# LAMTOR2 Late endosomal/lysosomal adaptor, MAPK and MTOR activator 2, Gallus gallus

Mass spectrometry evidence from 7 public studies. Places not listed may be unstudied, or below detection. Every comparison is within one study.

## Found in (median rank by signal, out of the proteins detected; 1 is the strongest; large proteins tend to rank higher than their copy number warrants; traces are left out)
- chondrogenic micromass culture [#1900 of 5900 (1 study)]
- bursa of Fabricius (Gallus gallus with Reticuloendotheliosis virus) [#2400 of 5600 (1 study)]
- midbrain [#2900 of 5800 (1 study)]
- brain [#3100 of 6300 (1 study)]
- liver [#3300 of 5300 (1 study)]
- DT40 cells [#3400 of 5100 (2 studies, 2600 to 4200)]